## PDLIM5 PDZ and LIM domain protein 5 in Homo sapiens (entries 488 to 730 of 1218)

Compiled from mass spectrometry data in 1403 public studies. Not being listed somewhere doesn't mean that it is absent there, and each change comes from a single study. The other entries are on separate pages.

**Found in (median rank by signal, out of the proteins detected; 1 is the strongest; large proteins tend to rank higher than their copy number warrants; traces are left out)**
* ileal surface epithelium: no. 610 of 1100 (1 study)
* MD55A3 cells: no. 1700 of 7700 (1 study)
* placenta: no. 850 of 2000 (2 studies, 650 to 1000)
* SGBS preadipocytes: no. 970 of 2600 (1 study)
* subcutaneous adipose tissue: no. 1100 of 3100 (4 studies, 250 to 1600)
* honeycomb cyst airway: no. 1100 of 3500 (1 study)
* meningioma: no. 880 of 2100 (1 study)
* bladder cancer cell lines: no. 1300 of 4900 (1 study)
* A431 cells: no. 1500 of 6200 (4 studies, 1200 to 1600)
* vertebra bone marrow: no. 1400 of 5400 (1 study)
* duodenum: no. 660 of 1200 (1 study)
* HT-1080 cells: no. 1400 of 5000 (5 studies, 1300 to 1600)
* NP/inner annulus fibrosus: no. 600 of 990 (1 study)
* SU-DIPGXIII cells: no. 980 of 2600 (1 study)
* HCC1937 cells: no. 1200 of 4100 (1 study)
* NCI-H929 cells: no. 1800 of 8500 (1 study)
* mature monocyte-derived dendritic cells: no. 1200 of 3800 (1 study)
* pancreatic ductal adenocarcinoma cells: no. 730 of 1400 (1 study)
* CHP-212 cells: no. 840 of 1900 (1 study)
* HEK293 cells: no. 1500 of 5700 (50 studies, middle half 1100 to 2100)
* LOUCY cells: no. 1200 of 3600 (1 study)
* bile duct: no. 1000 of 2800 (2 studies, 600 to 1400)
* NCI-H660 cells: no. 1900 of 9500 (1 study)
* CuFi-5 cells: no. 1200 of 3700 (1 study)
* monocytes: no. 1100 of 3400 (2 studies, 830 to 1500)
* H4 cells: no. 1400 of 5100 (1 study)
* K029A cells: no. 1600 of 6600 (1 study)
* HSMM-C3 cells: no. 1300 of 4100 (1 study)
* monocyte-derived mature dendritic cells: no. 1200 of 3900 (1 study)
* liver microtissues: no. 710 of 1300 (1 study)
* 293T cells: no. 1400 of 5400 (2 studies, 1100 to 1800)
* monocyte-derived mature dendritic cells (Homo sapiens with Human alphaherpesvirus 1): no. 1200 of 3900 (1 study)
* UMRC-2 cells: no. 970 of 2400 (1 study)
* pelvis: no. 1500 of 5400 (1 study)
* BT-20 cells: no. 1500 of 6000 (2 studies, 1500 to 1600)
* neural stem cells: no. 1800 of 8400 (2 studies, 1100 to 2600)
* A375 cells: no. 1500 of 5800 (13 studies, middle half 1300 to 2300)
* intestinal epithelial cell monolayers: no. 1500 of 5500 (1 study)
* mature monocyte-derived dendritic cells (Homo sapiens with human herpesvirus 1): no. 1200 of 3800 (1 study)
* CD4+CCR6+ T cells: no. 1400 of 5000 (1 study)
* colorectal adenoma: no. 1500 of 5200 (2 studies, 1300 to 1600)
* NLF cells: no. 1200 of 3600 (1 study)
* craniopharyngioma: no. 1200 of 3600 (1 study)
* pheochromocytoma cells: no. 1200 of 3600 (1 study)
* Flp-In T-REx 293 cells: no. 1900 of 8300 (1 study)
* B cells: no. 1400 of 4900 (2 studies, 1100 to 1700)
* lung microvascular endothelial cells: no. 1400 of 4600 (1 study)
* breast lobules: no. 620 of 900 (1 study)
* HepG2 cells: no. 1600 of 6000 (20 studies, middle half 1300 to 2100)
* DKFZ-BT40 cells: no. 1600 of 5600 (1 study)
* breast cell lines: no. 1000 of 2300 (1 study)
* THP-1 cells: no. 1400 of 4800 (14 studies, middle half 1100 to 2400)
* pelvis bone marrow: no. 1500 of 5500 (1 study)
* thyroid: no. 910 of 1900 (2 studies, 710 to 1100)
* medulloblastoma tumor: no. 1900 of 8300 (1 study)
* 22Rv1 cells: no. 1500 of 5100 (8 studies, middle half 1000 to 1900)
* PL-21 cells: no. 1600 of 5700 (1 study)
* induced pluripotent stem cells: no. 1800 of 7300 (18 studies, middle half 1300 to 2200)
* terminal ileum: no. 820 of 1500 (1 study)
* SD-1 cells: no. 1600 of 5700 (1 study)
* KM12 cells: no. 1600 of 5500 (2 studies, 1100 to 2100)
* Ishikawa cells: no. 1500 of 5400 (2 studies, 1200 to 1900)
* Huh7 cells (Homo sapiens with Dengue virus): no. 910 of 1800 (1 study)
* lymph node: no. 950 of 2000 (1 study)
* medulloblastoma: no. 1900 of 7700 (2 studies)
* sonicate fluid: no. 920 of 1900 (2 studies, 400 to 1400)
* KBM-7 cells: no. 1900 of 7500 (1 study)
* iPS cells: no. 1800 of 7100 (2 studies, 1300 to 2400)
* HEK293T cells: no. 1600 of 5500 (42 studies, middle half 1400 to 1900)
* prostate cancer organoids: no. 1800 of 7100 (1 study)
* Panc-1 cells: no. 1600 of 5600 (8 studies, middle half 1200 to 2000)
* MelJuSo cells: no. 1500 of 5000 (2 studies, 1400 to 1600)
* brain: no. 1600 of 5700 (2 studies, 1200 to 2100)
* amniotic fluid cells: no. 1100 of 2700 (1 study)
* CHME3 cells: no. 1300 of 3800 (1 study)
* epidermis: no. 1000 of 2300 (3 studies, 940 to 1200)
* SKM-1 cells: no. 1700 of 6000 (1 study)
* U2OS cells: no. 1600 of 5200 (18 studies, middle half 1500 to 1800)
* gastric tumor tissue immune cells: no. 890 of 1600 (1 study)
* JSQ-3 cells: no. 1300 of 3300 (1 study)
* 3D intestinal model (Homo sapiens with Entamoeba histolytica): no. 770 of 1200 (1 study)
* fibroblasts (Homo sapiens with Human betaherpesvirus 5): no. 1800 of 6900 (1 study)
* BeWo b30 cells: no. 1400 of 4000 (1 study)
* appendix: no. 990 of 2000 (1 study)
* EGI-1 cells: no. 1700 of 5800 (1 study)
* brainstem: no. 1400 of 4000 (1 study)
* stem cell-derived islets: no. 1500 of 4700 (1 study)
* BT-474 cells: no. 1700 of 5800 (4 studies, 1500 to 1900)
* 3D intestinal model: no. 730 of 1100 (1 study)
* HFE cells: no. 920 of 1700 (1 study)
* Ewing sarcoma xenograft tumors (Homo sapiens with Mus musculus): no. 1700 of 5600 (1 study)
* white matter: no. 1600 of 5200 (2 studies, 1600 to 1700)
* H9 embryonic stem cells: no. 1500 of 4600 (1 study)
* SK-N-BE(2) cells (Homo sapiens with Human alphaherpesvirus 3): no. 1700 of 5600 (1 study)
* Mono-Mac-6 cells: no. 1800 of 6000 (1 study)
* THP-1 cells (Homo sapiens with Semliki Forest virus): no. 1600 of 4900 (1 study)
* SK-N-BE(2)-C cells: no. 1600 of 4700 (1 study)
* pancreatic β-like cell spheroids: no. 1100 of 2400 (1 study)
* telencephalic organoids: no. 1800 of 5900 (1 study)
* distal colon: no. 910 of 1600 (1 study)
* RC-K8 cells: no. 2000 of 7800 (1 study)
* bone marrow plasma cells: no. 1500 of 4400 (2 studies, 1300 to 1700)
* LS174T cells: no. 1600 of 4700 (2 studies, 500 to 2700)
* neuroblastoma cells: no. 1100 of 2300 (2 studies, 500 to 1700)
* MM6 cells: no. 1800 of 5900 (1 study)
* RD cells (Homo sapiens with Enterovirus A71): no. 1200 of 2600 (1 study)
* N/TERT-1 keratinocytes: no. 1900 of 6900 (1 study)
* proximal colon: no. 920 of 1600 (1 study)
* SK-N-SH cells: no. 1300 of 3300 (1 study)
* U251 cells: no. 1700 of 5400 (3 studies, 1100 to 2200)
* anterior lens capsule: no. 1700 of 5500 (1 study)
* tonsil: no. 1700 of 5000 (1 study)
* KM12SM cells: no. 1900 of 6700 (1 study)
* air-liquid interface bronchial epithelial cultures (Homo sapiens with Rhinovirus C): no. 1000 of 1900 (1 study)
* MDA-MB-415 cells: no. 1500 of 4000 (1 study)
* monocyte-derived macrophages: no. 1600 of 4300 (9 studies, middle half 1100 to 1600)
* SeAx cells: no. 1400 of 3500 (1 study)
* teratoma: no. 1400 of 3400 (1 study)
* MOLT-4 cells: no. 1800 of 5600 (2 studies, 1700 to 1800)
* H1299 cells: no. 2000 of 7300 (3 studies, 1400 to 2200)
* KM12L4a cells: no. 1800 of 5600 (1 study)
* 451Lu cells: no. 1500 of 4000 (1 study)
* LP-1 cells: no. 2200 of 8100 (1 study)
* macrophages: no. 1400 of 3600 (2 studies, 1300 to 1600)
* SH-SY5Y cells: no. 2100 of 7300 (14 studies, middle half 1000 to 2200)
* brainstem organoids: no. 1300 of 3000 (1 study)
* SF188 cells: no. 1300 of 2800 (1 study)
* neural stem cell spheroids: no. 1200 of 2600 (1 study)
* LGG275 astrocytoma cells: no. 1800 of 5300 (1 study)
* lung adenocarcinoma cells: no. 2000 of 7100 (2 studies, 1600 to 2400)
* MEG-01 cells: no. 2100 of 7300 (2 studies, 1700 to 2500)
* iris: no. 1300 of 2800 (1 study)
* jejunal enteroids: no. 2000 of 6700 (1 study)
* LN-229 cells: no. 1100 of 2000 (2 studies, 730 to 1400)
* A2780 cells: no. 2100 of 7300 (3 studies, 2000 to 3200)
* induced neurons: no. 2000 of 6700 (4 studies, 790 to 4600)
* cerebral organoids: no. 1800 of 5700 (8 studies, middle half 1300 to 2300)
* stem cell-derived cerebral organoids: no. 1800 of 5600 (1 study)
* intermediate monocytes: no. 1600 of 4100 (1 study)
* transplanted colon organoids: no. 1700 of 4700 (1 study)
* tumor interstitial fluid: no. 1200 of 2200 (1 study)
* HK-2 cells: no. 1700 of 4600 (2 studies, 1100 to 2300)
* C3A cells: no. 1500 of 3400 (1 study)
* LM2 cells: no. 2100 of 7400 (1 study)
* ascending colon: no. 1200 of 2300 (1 study)
* mature scar: no. 940 of 1400 (1 study)
* lung airway cells: no. 970 of 1500 (1 study)
* ovary: no. 1500 of 3600 (2 studies, 1400 to 1700)
* Tig120 fibroblasts: no. 1500 of 3500 (1 study)
* SK-HEP-1 cells: no. 1500 of 3600 (1 study)
* endometrium: no. 1600 of 4000 (1 study)
* MO3.13 cells: no. 1100 of 1800 (4 studies, 580 to 1300)
* monocyte-derived dendritic cells: no. 1200 of 2100 (1 study)
* SiHa cells: no. 980 of 1400 (1 study)
* cultured cancer cells: no. 2400 of 8300 (1 study)
* olfactory bulb: no. 1400 of 3000 (2 studies, 960 to 1900)
* skull: no. 1700 of 4200 (2 studies, 1600 to 1800)
* vertebra: no. 2000 of 5700 (1 study)
* MFM223 and MDA-MB-231 cells: no. 2200 of 6900 (1 study)
* drain fluid: no. 1000 of 1500 (1 study)
* CD34+ hematopoietic stem/progenitor cells: no. 2200 of 7000 (1 study)
* skin-derived mast cells: no. 1700 of 4100 (1 study)
* high-grade glioma: no. 1500 of 3500 (2 studies, 1500 to 1600)
* rectal cancer: no. 1700 of 4000 (1 study)
* HSB-2 cells: no. 1500 of 3300 (1 study)
* outer annulus fibrosus: no. 1000 of 1500 (1 study)
* Jurkat cells: no. 2100 of 6500 (14 studies, middle half 1800 to 2600)
* surgical drain fluid: no. 1100 of 1700 (1 study)
* lung alveoli: no. 1100 of 1700 (1 study)
* urine: no. 1300 of 2300 (1 study)
* OPM-2 cells: no. 2400 of 8100 (1 study)
* diffuse intrinsic pontine glioma cells: no. 1500 of 3300 (1 study)
* epidermal keratinocytes: no. 1400 of 2600 (2 studies, 690 to 2000)
* middle temporal gyrus: no. 1500 of 3200 (1 study)
* memory T cells: no. 2000 of 5500 (1 study)
* SW1710 cells: no. 1400 of 2500 (1 study)
* 92-1 cells: no. 1500 of 2900 (1 study)
* HFF cells infected with parasites (Toxoplasma gondii with Homo sapiens): no. 1700 of 4000 (1 study)
* hippocampus: no. 1800 of 4200 (3 studies, 1200 to 1900)
* stratum corneum: no. 1600 of 3500 (1 study)
* blood neutrophils: no. 1700 of 4000 (6 studies, 1600 to 1900)
* Mast97 cells: no. 2600 of 8700 (1 study)
* tumor pericytes: no. 2000 of 5600 (1 study)
* semen: no. 1200 of 1800 (1 study)
* NIH:OVCAR-3 cells: no. 2000 of 4900 (1 study)
* RKO cells: no. 2100 of 5600 (8 studies, middle half 1700 to 2500)
* SK-MEL-239 cells: no. 1900 of 4700 (1 study)
* motor cortex: no. 1600 of 3000 (1 study)
* MCF-7 cells: no. 1900 of 4600 (28 studies, middle half 1500 to 2200)
* induced regulatory T cells: no. 1700 of 3500 (1 study)
* lymphoma cell lines: no. 2700 of 9100 (1 study)
* double-positive cells: no. 2200 of 5800 (1 study)
* ACHN cells: no. 1700 of 3400 (1 study)
* A375R cells: no. 2200 of 5600 (1 study)
* SUIT-2 cells: no. 1400 of 2300 (2 studies, 1200 to 1600)
* EBC-1 cells: no. 2400 of 7100 (1 study)
* iPSC-derived midbrain dopaminergic neurons: no. 2400 of 6800 (2 studies, 2200 to 2600)
* U1 cells (Homo sapiens with Human immunodeficiency virus 1): no. 2300 of 6400 (1 study)
* iPSC-derived cardiomyocyte differentiation culture: no. 1900 of 4400 (1 study)
* patient-derived tumoroids: no. 2400 of 6600 (1 study)
* U937 cells: no. 2300 of 6100 (4 studies, 1800 to 2600)
* circulating osteoprogenitor cells: no. 1600 of 2900 (1 study)
* NALM-6 cells: no. 2700 of 8100 (1 study)
* SW1463 cells: no. 2800 of 8600 (1 study)
* KCNR cells: no. 2800 of 8700 (1 study)
* neutrophils: no. 1700 of 3100 (4 studies, 1300 to 2300)
* MOLM-13 cells: no. 2300 of 5800 (3 studies, 1700 to 2600)
* mammary xenograft tumor (Homo sapiens with Mus musculus): no. 2800 of 8100 (1 study)
* tumor-associated macrophages: no. 2100 of 4700 (2 studies, 1600 to 2500)
* acute myeloid leukemia cells: no. 2000 of 4300 (1 study)
* medulla oblongata: no. 1700 of 2900 (1 study)
* pluripotent stem cells: no. 2300 of 5600 (1 study)
* anus: no. 1600 of 2600 (1 study)
* OCI-AML5 cells: no. 2400 of 5900 (1 study)
* cerebellum: no. 1900 of 3800 (2 studies, 1900 to 2000)
* JHOC-5 cells: no. 2600 of 6900 (2 studies, 2200 to 3000)
* dorsolateral prefrontal cortex: no. 1700 of 2800 (1 study)
* T47D cells: no. 2300 of 5200 (6 studies, 1300 to 2800)
* HL-60 cells: no. 2400 of 5700 (3 studies, 2000 to 3600)
* sensorimotor cortex: no. 1800 of 3200 (1 study)
* premotor cortex: no. 1900 of 3700 (1 study)
* LN-18 cells: no. 1500 of 2300 (1 study)
* T-ALL cells: no. 2800 of 7500 (1 study)
* midbrain organoids: no. 2600 of 6300 (1 study)
* NB4 cells: no. 2000 of 3800 (1 study)
* adrenal medulla: no. 1600 of 2400 (1 study)
* gingival crevicular fluid (Homo sapiens with microbial community): no. 1600 of 2500 (1 study)
* epithelium overlying fibroblastic foci: no. 1700 of 2500 (1 study)
* adipose tissue mast cells: no. 1800 of 3000 (1 study)
* HD-MB03 cells: no. 2200 of 4300 (2 studies, 1300 to 3100)
* MAST109 cells: no. 3100 of 8700 (1 study)
* OCI-AML2 cells: no. 2600 of 6100 (1 study)
* peripheral blood leukemia cells: no. 2500 of 5700 (2 studies, 2200 to 2800)
* TT cells: no. 3000 of 8100 (1 study)
* skin mast cells: no. 1800 of 2900 (1 study)
* MM.1S cells: no. 2800 of 6800 (5 studies, 2200 to 4100)
* HepAD38 cells: no. 2200 of 4400 (1 study)
* Burkitt lymphoma tumor: no. 2400 of 4900 (1 study)
* KYSE-270 cells: no. 3100 of 8300 (1 study)
* 2102Ep cells: no. 1900 of 3200 (1 study)
* epithelial cells: no. 1800 of 2900 (1 study)
* cerebral cortex: no. 2500 of 5500 (4 studies, 1800 to 2600)
* CD3+ T cells: no. 1900 of 3100 (1 study)